Streptomyces coelicolor SCO6076 (Putative dipeptidase)

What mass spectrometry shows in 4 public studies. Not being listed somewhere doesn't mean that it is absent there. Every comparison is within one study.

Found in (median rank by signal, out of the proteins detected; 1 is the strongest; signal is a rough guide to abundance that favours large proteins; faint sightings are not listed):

cultured cells | rank 890 of 2000 (3 studies, 880 to 940)

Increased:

41 h vs 29 h after inoculation (after vs before phosphate depletion), in mycelium of Streptomyces coelicolor M145 from batch fermentations: 2.5× (n=3)
65 h vs 33 h after inoculation (after vs before phosphate depletion), in mycelium of Streptomyces coelicolor M1152 from batch fermentations: 1.8× (n=3)